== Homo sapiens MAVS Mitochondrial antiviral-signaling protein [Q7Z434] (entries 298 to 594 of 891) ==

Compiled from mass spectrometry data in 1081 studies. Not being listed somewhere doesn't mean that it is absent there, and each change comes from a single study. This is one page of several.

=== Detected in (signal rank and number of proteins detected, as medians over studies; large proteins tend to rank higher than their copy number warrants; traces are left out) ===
BT12 cells  rank 1400 of 2400 (1 study)
WaGa cells (Homo sapiens with Merkel cell polyomavirus)  rank 1800 of 4200 (1 study)
RPE1 cells  rank 1900 of 4600 (3 studies, 1700 to 2200)
HFFF2 cells  rank 2300 of 6700 (1 study)
HEK293 Flp-In cells  rank 2600 of 8400 (1 study)
mature monocyte-derived dendritic cells (Homo sapiens with human herpesvirus 1)  rank 1700 of 3800 (1 study)
epithelial cells  rank 1500 of 2900 (1 study)
H460 cells  rank 1900 of 4800 (2 studies, 1800 to 2100)
blood neutrophils  rank 1800 of 4000 (5 studies, 1500 to 2700)
HFE cells  rank 1100 of 1700 (1 study)
BJ fibroblasts  rank 1400 of 2500 (1 study)
retinal pigment epithelium  rank 2400 of 7100 (1 study)
OE33 cells  rank 1900 of 4600 (2 studies, 1800 to 2000)
HFFF-TERT fibroblasts (Homo sapiens with Vaccinia virus)  rank 2300 of 6900 (2 studies, 2300 to 2400)
LS1034 cells  rank 2500 of 7900 (1 study)
urothelial tumoroids  rank 1700 of 3800 (1 study)
BJ-5ta cells  rank 2300 of 6400 (1 study)
colorectal tumor  rank 1700 of 3600 (4 studies, 1500 to 2400)
MRC-5 cells (Homo sapiens with Simian adenovirus Y25 with Severe acute respiratory syndrome coronavirus 2)  rank 2200 of 5900 (1 study)
HT-29 cells  rank 2700 of 9100 (3 studies, 2200 to 3100)
melanoma tumor  rank 1500 of 2700 (1 study)
hTERT RPE-1 cells  rank 2400 of 7100 (3 studies, 980 to 2800)
SW1463 cells  rank 2600 of 8600 (1 study)
liver  rank 2000 of 4800 (18 studies, middle half 1700 to 2500)
coronary artery smooth muscle cells  rank 1700 of 3600 (2 studies, 1600 to 1800)
SK-MEL-147 cells  rank 2500 of 8000 (1 study)
mature monocyte-derived dendritic cells  rank 1800 of 3800 (1 study)
HCT-15 cells  rank 2200 of 5900 (2 studies, 970 to 3400)
HFFF-TERT fibroblasts  rank 2400 of 6900 (2 studies)
OCI-AML5 cells  rank 2200 of 5900 (1 study)
HEK293T cells  rank 2200 of 5800 (34 studies, middle half 1800 to 2600)
H4 cells  rank 2100 of 5100 (1 study)
hippocampal graft (Homo sapiens with Mus musculus)  rank 2500 of 7600 (1 study)
neural progenitor cells  rank 2500 of 7300 (3 studies, 1600 to 2600)
cultured cancer cells  rank 2600 of 8300 (1 study)
endothelial cells  rank 1900 of 4300 (1 study)
paraganglioma  rank 1700 of 3500 (1 study)
monocyte-derived mature dendritic cells  rank 1800 of 3900 (1 study)
HPNE cells  rank 2000 of 4900 (1 study)
MEG-01 cells  rank 2500 of 7300 (2 studies, 1400 to 3600)
SGBS preadipocytes  rank 1500 of 2600 (1 study)
Caco-2 cells (Homo sapiens with Severe acute respiratory syndrome coronavirus 2)  rank 2100 of 5100 (4 studies, 1100 to 2900)
NB4 cells  rank 2300 of 6000 (1 study)
lung  rank 2200 of 5800 (5 studies, 1500 to 2800)
SupT1 cells  rank 1400 of 2300 (1 study)
NCI-H660 cells  rank 2800 of 9500 (1 study)
Huh1 cells  rank 2200 of 5900 (2 studies, 2000 to 2500)
tonsil  rank 2100 of 5000 (1 study)
NCI-H2030 cells  rank 2200 of 5600 (2 studies)
OPM-2 cells  rank 2600 of 8100 (1 study)
A549-ACE2 cells (Homo sapiens with Severe acute respiratory syndrome coronavirus 2)  rank 2200 of 5700 (3 studies, 820 to 3800)
BT-20 cells  rank 2300 of 6000 (2 studies, 1500 to 3100)
A549-ACE2 cells  rank 2200 of 5700 (3 studies, 840 to 4100)
BxPC-3 cells  rank 1400 of 2400 (1 study)
OVCAR-3 cells  rank 2800 of 8700 (2 studies, 2400 to 3100)
cultured adipocytes  rank 2300 of 6000 (1 study)
293T cells  rank 2200 of 5400 (2 studies, 2100 to 2300)
OECM-1 cells  rank 2400 of 6700 (1 study)
JJN-3 cells  rank 2700 of 8400 (1 study)
neuroepithelial stem cells  rank 1700 of 3200 (1 study)
SK-N-BE(2) cells (Homo sapiens with Human alphaherpesvirus 3)  rank 2200 of 5600 (1 study)
intracellular in epithelial cells (Pseudomonas aeruginosa with Homo sapiens)  rank 2000 of 4200 (1 study)
giant cell tumor of bone cells  rank 2500 of 7000 (1 study)
hepatocytes  rank 1800 of 3500 (7 studies, 1100 to 2300)
prostate cancer cells  rank 2800 of 8400 (2 studies, 2500 to 3000)
monocyte-derived mature dendritic cells (Homo sapiens with Human alphaherpesvirus 1)  rank 1900 of 3900 (1 study)
HepaRG cells  rank 1400 of 2200 (3 studies, 930 to 1600)
memory T cells  rank 2300 of 5500 (1 study)
K562 cells  rank 2400 of 6200 (20 studies, middle half 1900 to 2700)
CD8+ T cell clones  rank 1600 of 2800 (1 study)
UT-7 cells  rank 2300 of 5900 (1 study)
neutrophils  rank 1700 of 3000 (4 studies, 1000 to 2600)
WM-266-4 cells  rank 1500 of 2500 (1 study)
IMR-32 cells  rank 1700 of 3200 (1 study)
CD34+ hematopoietic stem/progenitor cells  rank 2500 of 7000 (1 study)
RKO cells  rank 2500 of 7000 (5 studies, 1800 to 3700)
medulloblastoma  rank 2700 of 7700 (2 studies, 2000 to 3400)
internal thoracic artery endothelial cells  rank 1700 of 3000 (1 study)
BT-549 cells  rank 2600 of 7000 (3 studies, 1700 to 4400)
low-grade serous ovarian carcinoma cell lines  rank 2300 of 5500 (1 study)
JeKo-1 cells  rank 2300 of 5500 (1 study)
RS4;11 cells  rank 2300 of 5800 (1 study)
SW620 cells  rank 2500 of 6700 (4 studies, 1600 to 3000)
kidney organoids  rank 1900 of 3800 (2 studies)
NUGC cells  rank 1500 of 2200 (1 study)
BE(2)-C cells  rank 2600 of 7400 (1 study)
PeTa cells  rank 1900 of 3700 (1 study)
skin organoid epidermis  rank 2600 of 7100 (1 study)
pancreatic tumor  rank 2800 of 8200 (2 studies, 2700 to 2800)
stem cell-derived cardiomyocyte aggregates  rank 1900 of 4000 (1 study)
SW1710 cells  rank 1500 of 2500 (1 study)
SIG-M5 cells  rank 2400 of 5800 (1 study)
tumor pericytes  rank 2300 of 5600 (1 study)
LS174T cells  rank 2400 of 6000 (1 study)
HCT116 cells  rank 2300 of 5700 (28 studies, middle half 1900 to 2900)
HD-MB03 cells  rank 2000 of 4300 (2 studies, 2000 to 2100)
PL45 cells  rank 1500 of 2500 (1 study)
QBI-293 cells  rank 2600 of 7000 (1 study)
MKN cells  rank 1500 of 2200 (1 study)
AML cells  rank 2400 of 5800 (4 studies, 1300 to 2700)
SW480 cells  rank 2700 of 7400 (6 studies, 1600 to 3200)
iPS cells  rank 2600 of 7100 (2 studies, 2600 to 2700)
kidney tubulointerstitium  rank 2600 of 6800 (1 study)
bone marrow mesenchymal progenitor cells  rank 1800 of 3500 (1 study)
A375R cells  rank 2300 of 5600 (1 study)
regulatory T cells  rank 1700 of 3100 (1 study)
stem cell-derived islets  rank 2100 of 4700 (1 study)
frontal lobe  rank 1700 of 3000 (1 study)
VM-Cub-1 cells  rank 1500 of 2400 (1 study)
UM-UC-3 cells  rank 2000 of 4100 (2 studies, 850 to 3200)
low-grade serous ovarian cancer cells  rank 1800 of 3400 (1 study)
U937 cells  rank 2400 of 5800 (5 studies, 460 to 3000)
induced regulatory T cells  rank 1900 of 3500 (1 study)
monocyte-derived mature dendritic cells (Homo sapiens with Human alphaherpesvirus 2)  rank 2000 of 3900 (1 study)
U2OS cells  rank 2500 of 6400 (15 studies, middle half 2200 to 3400)
astrocytes (Homo sapiens with Severe acute respiratory syndrome coronavirus 2)  rank 2400 of 5600 (1 study)
testis  rank 2400 of 5700 (1 study)
bone marrow plasma cells  rank 2400 of 5900 (1 study)
patient-derived glioblastoma cells  rank 2000 of 4100 (1 study)
Hs 766T cells  rank 1700 of 2700 (1 study)
ovarian carcinoma  rank 2100 of 4400 (1 study)
DU145 cells  rank 2500 of 6200 (2 studies, 1700 to 3400)
stem cell-derived cerebral organoids  rank 2400 of 5600 (1 study)
RH36 cells  rank 2100 of 4300 (1 study)
iPSC-derived microglia  rank 2200 of 4800 (2 studies, 1800 to 2700)
MOLT-4 cells  rank 2400 of 5600 (2 studies, 2200 to 2600)
induced neurons  rank 2600 of 6700 (4 studies, 1400 to 3500)
glomerulus  rank 1700 of 2700 (2 studies, 970 to 2400)
naive T cells  rank 2400 of 5400 (1 study)
NBL-S cells  rank 2000 of 3900 (1 study)
A673 cells  rank 2500 of 5900 (2 studies, 1900 to 3100)
cytotrophoblast progenitor cells  rank 1800 of 2900 (1 study)
HPAC cells  rank 2500 of 6100 (1 study)
PC-3 and PC-3M cells  rank 1700 of 2600 (1 study)
chronic lymphocytic leukemia cells  rank 2000 of 3800 (3 studies, 1400 to 2000)
hepatocyte spheroids  rank 1800 of 3200 (3 studies, 1800 to 2100)
iPSC-derived neural cells  rank 3000 of 8300 (1 study)
HFFF-TERT fibroblasts (Homo sapiens with Human betaherpesvirus 5)  rank 2700 of 7000 (2 studies, 2700 to 2800)
CD8+ T cells  rank 1700 of 2600 (1 study)
CD4+CCR6+ T cells  rank 2300 of 5000 (1 study)
olfactory neuroepithelial cells  rank 1800 of 2900 (1 study)
OCI-AML3 cells  rank 2300 of 5100 (2 studies, 2100 to 2600)
umbilical vein endothelial cells  rank 2500 of 5900 (3 studies, 2100 to 2900)
NCI-H838 cells  rank 1800 of 3100 (1 study)
myotubes  rank 2000 of 3700 (2 studies, 1200 to 2700)
melanoma  rank 2800 of 7300 (3 studies, 2000 to 3000)
HK-2 cells (Homo sapiens with Severe acute respiratory syndrome coronavirus 2)  rank 2200 of 4300 (1 study)
activated CD4+ T cells  rank 1900 of 3400 (1 study)
placenta barrier model  rank 2800 of 7000 (1 study)
SET-2 cells  rank 2500 of 5900 (1 study)
mature monocyte-derived dendritic cells (Homo sapiens with human herpesvirus 2)  rank 2100 of 3800 (1 study)
PL-21 cells  rank 2500 of 5700 (1 study)
OMM2.5 cells  rank 1900 of 3400 (1 study)
ARPE-19 cells  rank 2700 of 6600 (2 studies, 2400 to 3000)
transplanted colon organoids  rank 2300 of 4700 (1 study)
left atrium  rank 2400 of 5300 (1 study)
22Rv1 cells  rank 2400 of 5100 (6 studies, 690 to 4100)
T-ALL cells  rank 2900 of 7500 (1 study)
SNU-C5 cells  rank 3000 of 8000 (1 study)
kidney tubules  rank 2300 of 5000 (1 study)
T cells  rank 2300 of 4800 (4 studies, 1900 to 3100)
monocyte-derived macrophages  rank 2500 of 5700 (6 studies, 1700 to 3700)
OCI-AML2 cells  rank 2600 of 6100 (1 study)
THP-1 macrophages  rank 2500 of 5600 (4 studies, 2400 to 3100)
Mono-Mac-6 cells  rank 2600 of 6000 (1 study)
SNU-C5 cells (Homo sapiens with Escherichia coli)  rank 3200 of 9100 (1 study)
SK-HEP-1 cells  rank 2000 of 3600 (1 study)
cardiac microtissues  rank 1800 of 2800 (1 study)
HUVEC-CS cells  rank 2600 of 5900 (1 study)
LM3 cells  rank 2500 of 5300 (1 study)
esophagus  rank 2600 of 5800 (3 studies, 1600 to 3400)
blastocyst  rank 2600 of 5800 (1 study)
right ventricle myocardium  rank 1800 of 2600 (1 study)
A431 cells  rank 2700 of 6200 (4 studies, 1700 to 2900)
diffuse intrinsic pontine glioma cells  rank 2000 of 3300 (1 study)
thymus  rank 1900 of 3100 (1 study)
MEL202 R625G-DEG cells  rank 3100 of 7900 (1 study)
astrocytes (Homo sapiens with Human immunodeficiency virus 1 with Severe acute respiratory syndrome coronavirus 2)  rank 2600 of 5600 (1 study)
iPSC-derived cardiac cells  rank 2900 of 6800 (1 study)
right atrial appendage  rank 2200 of 3900 (1 study)
low-density neutrophils  rank 2000 of 3200 (1 study)
EGI-1 cells  rank 2700 of 5800 (1 study)
MV4-11 cells  rank 2900 of 7000 (4 studies, 2400 to 4700)
SD-1 cells  rank 2600 of 5700 (1 study)
PLB-985 cells  rank 2700 of 5900 (1 study)
H1944 cells  rank 1800 of 2700 (1 study)
B cells  rank 2300 of 4400 (2 studies, 1200 to 3400)
foreskin fibroblasts  rank 1900 of 3000 (3 studies, 1000 to 2200)
GSC456 glioblastoma stem cells  rank 2900 of 7000 (1 study)
conventional CD4+ T cells  rank 1900 of 3000 (1 study)
craniopharyngioma  rank 2100 of 3600 (1 study)
SH-SY5Y cells  rank 3100 of 7500 (11 studies, middle half 2500 to 3500)
pancreatic neuroendocrine neoplasm  rank 3000 of 7000 (1 study)
fibroblasts (Homo sapiens with Murine respirovirus)  rank 3000 of 7300 (1 study)
honeycomb cyst airway  rank 2100 of 3500 (1 study)
Kasumi-1 cells  rank 2500 of 5000 (2 studies, 2200 to 2900)
iPSC-derived midbrain dopaminergic neurons  rank 2900 of 6800 (2 studies, 2900 to 3000)
macrophages  rank 2100 of 3600 (2 studies, 2100 to 2200)
MM.1S cells  rank 2700 of 5900 (7 studies, 2400 to 4200)
BLM cells  rank 3100 of 7700 (1 study)
ECRF24 cells  rank 2100 of 3300 (1 study)
A1847 cells  rank 2400 of 4400 (1 study)
CD3+ T cells  rank 2000 of 3100 (1 study)
NT2-D1 cells  rank 2500 of 4800 (1 study)
MOLM-13 cells  rank 2700 of 5800 (3 studies, 2600 to 2900)
skin  rank 2500 of 5000 (4 studies, 2200 to 3400)
pancreatic islets  rank 2500 of 4700 (3 studies, 1200 to 4000)
OV231 cells  rank 3100 of 7200 (1 study)
rectal cancer  rank 2300 of 4000 (1 study)
cardiac organoids  rank 2600 of 5200 (2 studies, 1800 to 3400)
HaCaT cells (Homo sapiens with Human alphaherpesvirus 1)  rank 2700 of 5800 (1 study)
HT-1080 cells  rank 2600 of 5000 (5 studies, 2100 to 4000)
iPSC-derived neurons  rank 3000 of 6800 (4 studies, 2100 to 4700)
DLD-1 cells  rank 2700 of 5600 (6 studies, 2000 to 3700)
HCC1937 cells  rank 2300 of 4100 (1 study)
cancer-associated fibroblasts  rank 3000 of 6700 (2 studies, 2900 to 3100)
NLF cells  rank 2200 of 3600 (1 study)
KG-1 cells  rank 2800 of 6000 (1 study)
Hs 578T cells  rank 2800 of 5600 (2 studies, 1800 to 3700)
2102Ep cells  rank 2100 of 3200 (1 study)
mitral valve  rank 2000 of 3000 (1 study)
CD4+ CAR-T cells  rank 2600 of 5100 (1 study)
SW1990 cells  rank 3100 of 7000 (1 study)
intestinal organoid monolayers (Homo sapiens with microbial community)  rank 2900 of 6300 (1 study)
high-grade glioma  rank 2200 of 3500 (2 studies, 1400 to 2900)
SK-N-BE(2)-C cells  rank 2500 of 4700 (1 study)
Huh7 xenograft tumor (Homo sapiens with Mus musculus)  rank 2500 of 4400 (1 study)
Ewing sarcoma xenograft tumors (Homo sapiens with Mus musculus)  rank 2800 of 5600 (1 study)
exocrine pancreas  rank 2800 of 5800 (2 studies, 1800 to 3800)
Jurkat cells  rank 3100 of 6800 (11 studies, middle half 2300 to 3400)
ovarian clear cell carcinoma cells  rank 2900 of 6100 (1 study)
meibomian gland carcinoma cells  rank 2300 of 3800 (1 study)
MelJuSo cells  rank 2700 of 5000 (2 studies, 1300 to 4000)
exocrine pancreas parenchyma  rank 2900 of 5900 (1 study)
medulloblastoma tumor  rank 3400 of 8300 (1 study)
induced pluripotent stem cells  rank 3300 of 7800 (13 studies, middle half 2600 to 4100)
synovial membrane  rank 3200 of 7000 (1 study)
143B cells  rank 2600 of 4500 (1 study)
kidney tubular epithelial cells  rank 3700 of 9200 (1 study)
EOL-1 cells  rank 2900 of 5900 (1 study)
iPSC-derived astrocytes (Homo sapiens with JC polyomavirus)  rank 3300 of 7600 (1 study)
HSMM-C3 cells  rank 2500 of 4100 (1 study)
cerebral organoids  rank 3200 of 6800 (5 studies, 2500 to 4100)
AC16 cells (Homo sapiens with Severe acute respiratory syndrome coronavirus 2)  rank 2500 of 4400 (1 study)
iPSC-derived podocytes  rank 2200 of 3400 (1 study)
CCRF-CEM cells  rank 2300 of 3600 (1 study)
ALL-SIL cells  rank 2200 of 3300 (1 study)
THP-1 cells  rank 3000 of 6100 (10 studies, middle half 2700 to 3300)
KG-1a cells  rank 3000 of 6000 (1 study)
MD55A3 cells  rank 3400 of 7700 (1 study)
THP-1 macrophages (Homo sapiens with Vaccinia virus)  rank 3300 of 7200 (1 study)
A-498 cells  rank 3300 of 7400 (1 study)
anterior lens capsule  rank 2900 of 5500 (1 study)
1BR3-hTERT cells  rank 3400 of 7400 (1 study)
HEL92.1.7 cells  rank 3000 of 5800 (1 study)
hematopoietic stem cells  rank 2300 of 3500 (1 study)
pancreatic stellate cells  rank 2600 of 4200 (1 study)
OVCAR-8 cells  rank 3100 of 6300 (2 studies, 2900 to 3400)
Burkitt lymphoma tumor  rank 2800 of 4900 (1 study)
MUTZ-3 cells  rank 2600 of 4200 (1 study)
head and neck squamous cell carcinoma tumor  rank 3800 of 9200 (1 study)
U1 cells (Homo sapiens with Human immunodeficiency virus 1)  rank 3200 of 6400 (1 study)
pluripotent stem cells  rank 3000 of 5600 (1 study)
iPSC-derived retinal pigment epithelium  rank 3500 of 7600 (1 study)
D283 Med cells  rank 3900 of 9600 (1 study)
right atrium  rank 2900 of 5200 (2 studies, 2600 to 3200)
CD8+ CAR-T cells  rank 3200 of 6400 (1 study)
myocardium  rank 3100 of 6000 (1 study)
iPSC-derived myoblasts  rank 3100 of 5700 (1 study)
MM6 cells  rank 3100 of 5900 (1 study)
KM12SM cells  rank 3300 of 6700 (1 study)
cancer cell lines  rank 3300 of 6600 (1 study)
H441 cells  rank 3600 of 7700 (2 studies, 3400 to 3800)
MKL-1 cells (Homo sapiens with Merkel cell polyomavirus)  rank 2600 of 3900 (1 study)
MDA-MB-415 cells  rank 2600 of 4000 (1 study)
KM12 cells  rank 3400 of 6700 (1 study)
KM12C cells  rank 3400 of 6800 (1 study)
NCI-H1568 cells  rank 3500 of 7200 (1 study)
RPTEC/TERT1 cells  rank 2600 of 4000 (1 study)
fibroblasts (Homo sapiens with human cytomegalovirus)  rank 3400 of 6600 (1 study)
articular chondrocytes  rank 3600 of 7200 (1 study)
kidney cortex  rank 3300 of 6200 (1 study)
HL-60 cells  rank 3200 of 5700 (3 studies, 1400 to 3600)
oral squamous cell carcinoma  rank 2900 of 4600 (1 study)
HFFF2 cells (Homo sapiens with Human betaherpesvirus 5)  rank 3500 of 6800 (1 study)
brain organoids (Homo sapiens with Oropouche virus)  rank 3100 of 5200 (1 study)
TIG-3 cells  rank 3500 of 6700 (1 study)
HFFF-TERT fibroblasts (Homo sapiens with human cytomegalovirus)  rank 3300 of 5800 (1 study)
Ramos cells  rank 2900 of 4500 (5 studies, 1800 to 3700)
metastatic pancreatic ductal adenocarcinoma tumor  rank 3600 of 7000 (1 study)
LM2 cells  rank 3700 of 7400 (1 study)
pancreatic duct-like organoids  rank 3100 of 5200 (2 studies, 2600 to 3700)
SK-N-SH cells (Homo sapiens with Severe acute respiratory syndrome coronavirus 2)  rank 3000 of 4600 (1 study)
breast  rank 3800 of 7300 (1 study)
Ishikawa cells  rank 3200 of 5400 (2 studies, 2100 to 4400)
BeWo b30 cells  rank 2800 of 4000 (1 study)
SKM-1 cells  rank 3500 of 6000 (1 study)